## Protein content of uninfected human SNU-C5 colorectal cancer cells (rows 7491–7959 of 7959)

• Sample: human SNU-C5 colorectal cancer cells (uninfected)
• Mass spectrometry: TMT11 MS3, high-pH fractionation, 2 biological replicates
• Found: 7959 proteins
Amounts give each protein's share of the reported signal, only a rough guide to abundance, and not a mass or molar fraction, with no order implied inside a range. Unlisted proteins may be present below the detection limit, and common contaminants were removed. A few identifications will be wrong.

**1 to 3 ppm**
• AATK, Serine/threonine-protein kinase LMTK1
• ADAT3, Probable inactive tRNA-specific adenosine deaminase-like protein 3
• AMT, Aminomethyltransferase, mitochondrial
• ANAPC13, Anaphase-promoting complex subunit 13
• ANKRD44, Serine/threonine-protein phosphatase 6 regulatory ankyrin repeat subunit B
• ARID3B, AT-rich interactive domain-containing protein 3B
• ARL6IP6, ADP-ribosylation factor-like protein 6-interacting protein 6
• ATG4A, Cysteine protease ATG4A
• BORA, Protein aurora borealis
• C6orf136, Uncharacterized protein C6orf136
• CBFA2T2, Protein CBFA2T2
• CCDC34, Coiled-coil domain-containing protein 34
• CCN2, CCN family member 2
• CDCA4, Cell division cycle-associated protein 4
• CENPL, Centromere protein L
• CLIC5, Chloride intracellular channel protein 5
• CPEB3, Cytoplasmic polyadenylation element-binding protein 3
• CRLS1, Cardiolipin synthase (CMP-forming)
• CSF2, Granulocyte-macrophage colony-stimulating factor
• DBF4, Protein DBF4 homolog A
• DENND3, DENN domain-containing protein 3
• DENND4B, DENN domain-containing protein 4B
• DMWD, Dystrophia myotonica WD repeat-containing protein
• DNAJB9, DnaJ homolog subfamily B member 9
• DVL1, Segment polarity protein dishevelled homolog DVL-1
• E2F8, Transcription factor E2F8
• EFCAB7, EF-hand calcium-binding domain-containing protein 7
• ENC1, Ectoderm-neural cortex protein 1
• EPB41L4B, Band 4.1-like protein 4B
• ETAA1, Ewing's tumor-associated antigen 1
• ETV4, ETS translocation variant 4
• FAM110A, Protein FAM110A
• FAM161A, Protein FAM161A
• FAM219B, Protein FAM219B
• FBRSL1, Fibrosin-1-like protein
• FERRY3, Ferry endosomal RAB5 effector complex subunit 3
• FUT4, Alpha-(1,3)-fucosyltransferase 4
• FZD2, Frizzled-2
• GEM, GTP-binding protein GEM
• GIGYF1, GRB10-interacting GYF protein 1
• GINM1, Glycoprotein integral membrane protein 1
• GJB5, Gap junction beta-5 protein
• GPBP1L1, Vasculin-like protein 1
• GPSM1, G-protein-signaling modulator 1
• GSTO2, Glutathione S-transferase omega-2
• HDAC8, Histone deacetylase 8
• HOXC6, Homeobox protein Hox-C6
• IFIT2, Interferon-induced protein with tetratricopeptide repeats 2
• IFT80, Intraflagellar transport protein 80 homolog
• KDM4C, Lysine-specific demethylase 4C
• LHPP, Phospholysine phosphohistidine inorganic pyrophosphate phosphatase
• LIPE, Hormone-sensitive lipase
• LRP1, Prolow-density lipoprotein receptor-related protein 1
• MANSC1, MANSC domain-containing protein 1
• MAP2K6, Dual specificity mitogen-activated protein kinase kinase 6
• MCRIP2, MAPK regulated corepressor interacting protein 2
• MINDY4, Probable ubiquitin carboxyl-terminal hydrolase MINDY-4
• MROH6, Maestro heat-like repeat-containing protein family member 6
• MYO9A, Unconventional myosin-IXa
• NMNAT3, Nicotinamide/nicotinic acid mononucleotide adenylyltransferase 3
• NPRL2, GATOR1 complex protein NPRL2
• NXN, Nucleoredoxin
• OIP5, Protein Mis18-beta
• OVOL1, Putative transcription factor Ovo-like 1
• PACS2, Phosphofurin acidic cluster sorting protein 2
• PDE4D, 3',5'-cyclic-AMP phosphodiesterase 4D
• PDK2, [Pyruvate dehydrogenase (acetyl-transferring)] kinase isozyme 2, mitochondrial
• PEX26, Peroxisome assembly protein 26
• PHF19, PHD finger protein 19
• PIP5K1C, Phosphatidylinositol 4-phosphate 5-kinase type-1 gamma
• PJA2, E3 ubiquitin-protein ligase Praja-2
• PML, Protein PML
• PPP4R4, Serine/threonine-protein phosphatase 4 regulatory subunit 4
• PRADC1, Protease-associated domain-containing protein 1
• PRKAB2, 5'-AMP-activated protein kinase subunit beta-2
• PSD4, PH and SEC7 domain-containing protein 4
• R3HDM2, R3H domain-containing protein 2
• RFX3, Transcription factor RFX3
• RNF135, E3 ubiquitin-protein ligase RNF135
• RNF146, E3 ubiquitin-protein ligase RNF146
• SAMD4A, Protein Smaug homolog 1
• SEC22A, Vesicle-trafficking protein SEC22a
• SLC25A28, Mitoferrin-2
• SLC25A36, Solute carrier family 25 member 36
• SLC35B3, Adenosine 3'-phospho 5'-phosphosulfate transporter 2
• SNAP47, Synaptosomal-associated protein 47
• SNRNP48, U11/U12 small nuclear ribonucleoprotein 48 kDa protein
• SNX16, Sorting nexin-16
• SOX13, Transcription factor SOX-13
• SPATA2, Spermatogenesis-associated protein 2
• STYX, Serine/threonine/tyrosine-interacting protein
• SYT7, Synaptotagmin-7
• SYTL1, Synaptotagmin-like protein 1
• TBCEL, Tubulin-specific chaperone cofactor E-like protein
• TMEM101, Transmembrane protein 101
• TMEM132A, Transmembrane protein 132A
• TMEM248, Transmembrane protein 248
• TRIM44, Tripartite motif-containing protein 44
• TSPAN4, Tetraspanin-4
• TUBE1, Tubulin epsilon chain
• TYK2, Non-receptor tyrosine-protein kinase TYK2
• ULK1, Serine/threonine-protein kinase ULK1
• VDR, Vitamin D3 receptor
• WDR20, WD repeat-containing protein 20
• ZBED3, Zinc finger BED domain-containing protein 3
• ZBTB45, Zinc finger and BTB domain-containing protein 45
• ZDHHC18, Palmitoyltransferase ZDHHC18
• ZFP62, Zinc finger protein 62 homolog
• ZNF101, Zinc finger protein 101
• ZNF174, Zinc finger protein 174
• ZNF347, Zinc finger protein 347
• ZNF431, Zinc finger protein 431
• ZNF507, Zinc finger protein 507
• ZNF672, Zinc finger protein 672
• ZNF765, Zinc finger protein 765
• ZSCAN21, Zinc finger and SCAN domain-containing protein 21

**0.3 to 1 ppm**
• ADAM8, Disintegrin and metalloproteinase domain-containing protein 8
• ADAT1, tRNA-specific adenosine deaminase 1
• ADCK1, AarF domain-containing protein kinase 1
• ADGRA3, Adhesion G protein-coupled receptor A3
• ADORA2B, Adenosine receptor A2b
• ALDH3B1, Aldehyde dehydrogenase family 3 member B1
• ALMS1, Centrosome-associated protein ALMS1
• ALPK1, Alpha-protein kinase 1
• AMMECR1L, AMMECR1-like protein
• ANKRD12, Ankyrin repeat domain-containing protein 12
• APLF, Aprataxin and PNK-like factor
• ARHGAP24, Rho GTPase-activating protein 24
• ARHGAP31, Rho GTPase-activating protein 31
• ARHGEF10L, Rho guanine nucleotide exchange factor 10-like protein
• ARRB2, Beta-arrestin-2
• ATP5F1EP2, ATP synthase subunit epsilon-like protein, mitochondrial
• AUNIP, Aurora kinase A- and ninein-interacting protein
• BBS7, BBSome complex member BBS7
• BCOR, BCL-6 corepressor
• BDP1, Transcription factor TFIIIB component B'' homolog
• BRPF3, Bromodomain and PHD finger-containing protein 3
• BSCL2, Seipin
• BTN3A2, Butyrophilin subfamily 3 member A2
• BTRC, F-box/WD repeat-containing protein 1A
• C16orf87, UPF0547 protein C16orf87
• C2CD3, C2 domain-containing protein 3
• C4orf54, Uncharacterized protein C4orf54
• C6orf89, Bombesin receptor-activated protein C6orf89
• CALD1, Caldesmon
• CASZ1, Zinc finger protein castor homolog 1
• CBLB, E3 ubiquitin-protein ligase CBL-B
• CCDC120, Coiled-coil domain-containing protein 120
• CCDC82, Coiled-coil domain-containing protein 82
• CCNQ, Cyclin-Q
• CDC25B, M-phase inducer phosphatase 2
• CDC6, Cell division control protein 6 homolog
• CEACAM1, Cell adhesion molecule CEACAM1
• CEP89, Centrosomal protein of 89 kDa
• CHEK2, Serine/threonine-protein kinase Chk2
• CHST6, Carbohydrate sulfotransferase 6
• CIC, Protein capicua homolog
• CLCN6, H(+)/Cl(-) exchange transporter 6
• CLK2, Dual specificity protein kinase CLK2
• CLUAP1, Clusterin-associated protein 1
• CNTLN, Centlein
• CNTRL, Centriolin
• COP1, E3 ubiquitin-protein ligase COP1
• CRY2, Cryptochrome-2
• CSNK1G2, Casein kinase I isoform gamma-2
• CUX2, Homeobox protein cut-like 2
• CYB5R2, NADH-cytochrome b5 reductase 2
• CYLD, Ubiquitin carboxyl-terminal hydrolase CYLD
• CYTH1, Cytohesin-1
• DCBLD1, Discoidin, CUB and LCCL domain-containing protein 1
• DDX11, ATP-dependent DNA helicase DDX11
• DEPDC1B, DEP domain-containing protein 1B
• DGKD, Diacylglycerol kinase delta
• DGKQ, Diacylglycerol kinase theta
• DHRS1, Dehydrogenase/reductase SDR family member 1
• DIP2C, Disco-interacting protein 2 homolog C
• DLC1, Rho GTPase-activating protein 7
• DMTN, Dematin
• DNAL1, Dynein axonemal light chain 1
• DOP1A, Protein DOP1A
• DPY19L4, Probable C-mannosyltransferase DPY19L4
• DUSP1, Dual specificity protein phosphatase 1
• E2F5, Transcription factor E2F5
• EAF2, ELL-associated factor 2
• EEIG2, EEIG family member 2
• ELF4, ETS-related transcription factor Elf-4
• ELK1, ETS domain-containing protein Elk-1
• ENOSF1, Mitochondrial enolase superfamily member 1
• ENPP1, Ectonucleotide pyrophosphatase/phosphodiesterase family member 1
• ERN2, Serine/threonine-protein kinase/endoribonuclease IRE2
• EVI5, Ecotropic viral integration site 5 protein homolog
• F13A1, Coagulation factor XIII A chain
• FAM117B, Protein FAM117B
• FAM193A, Protein FAM193A
• FAM222B, Protein FAM222B
• FAM234A, Protein FAM234A
• FAM3A, Protein FAM3A
• FASTK, Fas-activated serine/threonine kinase
• FBXL4, F-box/LRR-repeat protein 4
• FBXO41, F-box only protein 41
• FBXW2, F-box/WD repeat-containing protein 2
• FEM1A, Protein fem-1 homolog A
• FER, Tyrosine-protein kinase Fer
• FNIP1, Folliculin-interacting protein 1
• FOXO1, Forkhead box protein O1
• GABPB2, GA-binding protein subunit beta-2
• GATAD1, GATA zinc finger domain-containing protein 1
• GCOM2, Putative GRINL1B complex locus protein 2
• GKAP1, G kinase-anchoring protein 1
• GLCCI1, Glucocorticoid-induced transcript 1 protein
• GNA15, Guanine nucleotide-binding protein subunit alpha-15
• GNAZ, Guanine nucleotide-binding protein G(z) subunit alpha
• GRAMD1A, Protein Aster-A
• HACE1, E3 ubiquitin-protein ligase HACE1
• HELQ, Helicase POLQ-like
• HEXIM2, Protein HEXIM2
• HMBOX1, Homeobox-containing protein 1
• HPS1, BLOC-3 complex member HPS1
• HPS4, BLOC-3 complex member HPS4
• HSPBAP1, HSPB1-associated protein 1
• IFT172, Intraflagellar transport protein 172 homolog
• IGSF3, Immunoglobulin superfamily member 3
• IMPA2, Inositol monophosphatase 2
• ING4, Inhibitor of growth protein 4
• IQGAP2, Ras GTPase-activating-like protein IQGAP2
• IQSEC2, IQ motif and SEC7 domain-containing protein 2
• ISYNA1, Inositol-3-phosphate synthase 1
• ITPKB, Inositol-trisphosphate 3-kinase B
• JAG2, Protein jagged-2
• JAK2, Tyrosine-protein kinase JAK2
• JRKL, Jerky protein homolog-like
• KDM5B, Lysine-specific demethylase 5B
• KDM6B, Lysine-specific demethylase 6B
• KIAA1328, Protein hinderin
• KIFC3, Kinesin-like protein KIFC3
• KLHDC2, Kelch domain-containing protein 2
• KLHL26, Kelch-like protein 26
• KPNA5, Importin subunit alpha-6
• KYAT1, Kynurenine--oxoglutarate transaminase 1
• LARGE2, Xylosyl- and glucuronyltransferase LARGE2
• LCORL, Ligand-dependent nuclear receptor corepressor-like protein
• LNX1, E3 ubiquitin-protein ligase LNX
• LRRC8B, Volume-regulated anion channel subunit LRRC8B
• LRRC8E, Volume-regulated anion channel subunit LRRC8E
• LRRK1, Leucine-rich repeat serine/threonine-protein kinase 1
• MAP3K3, Mitogen-activated protein kinase kinase kinase 3
• MARCHF7, E3 ubiquitin-protein ligase MARCHF7
• MDM4, Protein Mdm4
• MEX3C, RNA-binding E3 ubiquitin-protein ligase MEX3C
• MID2, Probable E3 ubiquitin-protein ligase MID2
• MITF, Microphthalmia-associated transcription factor
• MMP24OS, Protein MMP24OS
• MOB3B, MOB kinase activator 3B
• MOB3C, MOB kinase activator 3C
• MPHOSPH9, M-phase phosphoprotein 9
• MRFAP1, MORF4 family-associated protein 1
• MSANTD3, Myb/SANT-like DNA-binding domain-containing protein 3
• MT-ND2, NADH-ubiquinone oxidoreductase chain 2
• MT1F, Metallothionein-1F
• MT1L, Metallothionein-1L
• MTF1, Metal regulatory transcription factor 1
• MYH8, Myosin-8
• MYSM1, Deubiquitinase MYSM1
• N4BP2, NEDD4-binding protein 2
• NAAA, N-acylethanolamine-hydrolyzing acid amidase
• NCKAP5L, Nck-associated protein 5-like
• NEO1, Neogenin
• NFATC1, Nuclear factor of activated T-cells, cytoplasmic 1
• NOMO3, BOS complex subunit NOMO3
• NPAS2, Neuronal PAS domain-containing protein 2
• NPL, N-acetylneuraminate lyase
• NR1H2, Oxysterols receptor LXR-beta
• NTN1, Netrin-1
• ODF2L, Protein BCAP
• OGG1, N-glycosylase/DNA lyase
• OTUD3, OTU domain-containing protein 3
• PAN2, PAN2-PAN3 deadenylation complex catalytic subunit PAN2
• PANK1, Pantothenate kinase 1
• PDE5A, cGMP-specific 3',5'-cyclic phosphodiesterase
• PGGHG, Protein-glucosylgalactosylhydroxylysine glucosidase
• PHOX2B, Paired mesoderm homeobox protein 2B
• PIGH, Phosphatidylinositol N-acetylglucosaminyltransferase subunit H
• PIGQ, Phosphatidylinositol N-acetylglucosaminyltransferase subunit Q
• PIP4P2, Type 2 phosphatidylinositol 4,5-bisphosphate 4-phosphatase
• PITPNM1, Membrane-associated phosphatidylinositol transfer protein 1
• PITX1, Pituitary homeobox 1
• PITX2, Pituitary homeobox 2
• PJA1, E3 ubiquitin-protein ligase Praja-1
• PKD2, Polycystin-2
• PLCL2, Inactive phospholipase C-like protein 2
• PLPP3, Phospholipid phosphatase 3
• PMS2CL, Protein PMS2CL
• PNMA1, Paraneoplastic antigen Ma1
• PPP1R35, Protein phosphatase 1 regulatory subunit 35
• PPP3CC, Serine/threonine-protein phosphatase 2B catalytic subunit gamma isoform
• PRR36, Proline-rich protein 36
• PTPN18, Tyrosine-protein phosphatase non-receptor type 18
• PWWP2B, PWWP domain-containing protein 2B
• R3HCC1L, Coiled-coil domain-containing protein R3HCC1L
• RAB15, Ras-related protein Rab-15
• RAB30, Ras-related protein Rab-30
• RAB36, Ras-related protein Rab-36
• RAB4B, Ras-related protein Rab-4B
• RAD51D, DNA repair protein RAD51 homolog 4
• RAD54L, DNA repair and recombination protein RAD54-like
• RASSF5, Ras association domain-containing protein 5
• REST, RE1-silencing transcription factor
• RFX2, DNA-binding protein RFX2
• RGL2, Ral guanine nucleotide dissociation stimulator-like 2
• RGL3, Ral guanine nucleotide dissociation stimulator-like 3
• RGP1, RAB6A-GEF complex partner protein 2
• RGS12, Regulator of G-protein signaling 12
• RILP, Rab-interacting lysosomal protein
• RILPL2, RILP-like protein 2
• RINL, Ras and Rab interactor-like protein
• RNF170, E3 ubiquitin-protein ligase RNF170
• RNF19B, E3 ubiquitin-protein ligase RNF19B
• RNF223, RING finger protein 223
• RNF6, E3 ubiquitin-protein ligase RNF6
• RNF8, E3 ubiquitin-protein ligase RNF8
• RTN4R, Reticulon-4 receptor
• RUNX2, Runt-related transcription factor 2
• RYR2, Ryanodine receptor 2
• S100A9, Protein S100-A9
• SAT2, Thialysine N-epsilon-acetyltransferase
• SCLT1, Sodium channel and clathrin linker 1
• SEMA4C, Semaphorin-4C
• SERPINE1, Plasminogen activator inhibitor 1
• SESN1, Sestrin-1
• SFI1, Protein SFI1 homolog
• SFMBT1, Scm-like with four MBT domains protein 1
• SGSH, N-sulphoglucosamine sulphohydrolase
• SH2B3, SH2B adapter protein 3
• SH3PXD2A, SH3 and PX domain-containing protein 2A
• SH3RF3, E3 ubiquitin-protein ligase SH3RF3
• SIPA1L2, Signal-induced proliferation-associated 1-like protein 2
• SKI, Ski oncogene
• SLC25A16, Solute carrier family 25 member 16
• SLC25A21, Mitochondrial 2-oxodicarboxylate carrier
• SLC25A29, Mitochondrial basic amino acids transporter
• SLC25A37, Mitoferrin-1
• SLC35C1, GDP-fucose transporter 1
• SLC38A7, Sodium-coupled neutral amino acid transporter 7
• SLC41A2, Solute carrier family 41 member 2
• SLC7A6, Y+L amino acid transporter 2
• SORBS1, Sorbin and SH3 domain-containing protein 1
• SSH1, Protein phosphatase Slingshot homolog 1
• STAT5B, Signal transducer and activator of transcription 5B
• STK16, Serine/threonine-protein kinase 16
• STRIP2, Striatin-interacting protein 2
• SULT1A1, Sulfotransferase 1A1
• SYTL4, Synaptotagmin-like protein 4
• TAF1A, TATA box-binding protein-associated factor RNA polymerase I subunit A
• TANGO2, Transport and Golgi organization protein 2 homolog
• TBC1D8, TBC1 domain family member 8
• TBC1D9, TBC1 domain family member 9
• TBCK, TBC domain-containing protein kinase-like protein
• TBPL1, TATA box-binding protein-like 1
• TCF7L1, Transcription factor 7-like 1
• TEPSIN, AP-4 complex accessory subunit Tepsin
• THUMPD2, U6 snRNA (guanine-N(2))-methyltransferase THUMPD2
• TICRR, Treslin
• TM2D1, TM2 domain-containing protein 1
• TM7SF2, Delta(14)-sterol reductase TM7SF2
• TMC5, Transmembrane channel-like protein 5
• TMEM39B, Transmembrane protein 39B
• TMEM51, Transmembrane protein 51
• TMEM67, Meckelin
• TMSB4X, Thymosin beta-4
• TPGS2, Tubulin polyglutamylase complex subunit 2
• TRAF3, TNF receptor-associated factor 3
• TRAF3IP1, TRAF3-interacting protein 1
• TRIM14, Tripartite motif-containing protein 14
• TRIM37, E3 ubiquitin-protein ligase TRIM37
• TTC21B, Tetratricopeptide repeat protein 21B
• TTC7B, Tetratricopeptide repeat protein 7B
• UBTD2, Ubiquitin domain-containing protein 2
• UNKL, Putative E3 ubiquitin-protein ligase UNKL
• UPRT, Uracil phosphoribosyltransferase homolog
• USP18, Ubl carboxyl-terminal hydrolase 18
• USP20, Ubiquitin carboxyl-terminal hydrolase 20
• USP30, Ubiquitin carboxyl-terminal hydrolase 30
• USP45, Ubiquitin carboxyl-terminal hydrolase 45
• UTP14C, U3 small nucleolar RNA-associated protein 14 homolog C
• VSIR, V-type immunoglobulin domain-containing suppressor of T-cell activation
• WASH6P, WAS protein family homolog 6
• WDFY3, WD repeat and FYVE domain-containing protein 3
• WDR19, WD repeat-containing protein 19
• WIPI1, WD repeat domain phosphoinositide-interacting protein 1
• WNK2, Serine/threonine-protein kinase WNK2
• ZBED1, E3 SUMO-protein ligase ZBED1
• ZBTB2, Zinc finger and BTB domain-containing protein 2
• ZBTB38, Zinc finger and BTB domain-containing protein 38
• ZDHHC23, Palmitoyltransferase ZDHHC23
• ZGRF1, 5'-3' DNA helicase ZGRF1
• ZMIZ1, Zinc finger MIZ domain-containing protein 1
• ZNF12, Zinc finger protein 12
• ZNF135, Zinc finger protein 135
• ZNF136, Zinc finger protein 136
• ZNF189, Zinc finger protein 189
• ZNF224, Zinc finger protein 224
• ZNF275, Zinc finger protein 275
• ZNF317, Zinc finger protein 317
• ZNF320, Zinc finger protein 320
• ZNF335, Zinc finger protein 335
• ZNF33B, Zinc finger protein 33B
• ZNF480, Zinc finger protein 480
• ZNF516, Zinc finger protein 516
• ZNF518A, Zinc finger protein 518A
• ZNF543, Zinc finger protein 543
• ZNF567, Zinc finger protein 567
• ZNF579, Zinc finger protein 579
• ZNF646, Zinc finger protein 646
• ZNF655, Zinc finger protein 655
• ZNF669, Zinc finger protein 669
• ZNF709, Zinc finger protein 709
• ZNF710, Zinc finger protein 710
• ZNF749, Zinc finger protein 749
• ZNF777, Zinc finger protein 777
• ZNF814, Zinc finger protein 814
• ZNF816, Zinc finger protein 816
• ZNG1C, Zinc-regulated GTPase metalloprotein activator 1C
• ZNRF3, E3 ubiquitin-protein ligase ZNRF3
• ZSCAN25, Zinc finger and SCAN domain-containing protein 25

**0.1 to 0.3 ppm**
• ABCA3, Phospholipid-transporting ATPase ABCA3
• AGTPBP1, Cytosolic carboxypeptidase 1
• BTN3A1, Butyrophilin subfamily 3 member A1
• CCDC28A, Coiled-coil domain-containing protein 28A
• CDT1, DNA replication factor Cdt1
• CEBPD, CCAAT/enhancer-binding protein delta
• CFLAR, CASP8 and FADD-like apoptosis regulator
• CNTROB, Centrobin
• DZIP3, E3 ubiquitin-protein ligase DZIP3
• EPHA1, Ephrin type-A receptor 1
• FBXO46, F-box only protein 46
• GPATCH3, G patch domain-containing protein 3
• H2BC20P, Putative histone H2B type 2-C
• KBTBD7, Kelch repeat and BTB domain-containing protein 7
• KMT2C, Histone-lysine N-methyltransferase 2C
• LIMK1, LIM domain kinase 1
• MPND, MPN domain-containing protein
• MTHFR, Methylenetetrahydrofolate reductase (NADPH)
• MUTYH, Adenine DNA glycosylase
• NR2F1, COUP transcription factor 1
• PGAP6, Post-GPI attachment to proteins factor 6
• PLSCR3, Phospholipid scramblase 3
• PLXNA3, Plexin-A3
• POLM, DNA-directed DNA/RNA polymerase mu
• PPIAL4H, Peptidyl-prolyl cis-trans isomerase A-like 4H
• RPGR, X-linked retinitis pigmentosa GTPase regulator
• SLC6A8, Sodium- and chloride-dependent creatine transporter 1
• SPPL2B, Signal peptide peptidase-like 2B
• SPTLC3, Serine palmitoyltransferase 3
• TAF4B, Transcription initiation factor TFIID subunit 4B
• TEN1, CST complex subunit TEN1
• TEP1, Telomerase protein component 1
• TGFB1I1, Transforming growth factor beta-1-induced transcript 1 protein
• TIGD2, Tigger transposable element-derived protein 2
• TLE4, Transducin-like enhancer protein 4
• TMC6, Transmembrane channel-like protein 6
• TMCO4, Transmembrane and coiled-coil domain-containing protein 4
• TRPM7, Transient receptor potential cation channel subfamily M member 7
• WWC3, Protein WWC3
• XRCC3, DNA repair protein XRCC3
• YDJC, Carbohydrate deacetylase
• ZFHX3, Zinc finger homeobox protein 3
• ZNF268, Zinc finger protein 268
• ZNF665, Zinc finger protein 665
• ZNF93, Zinc finger protein 93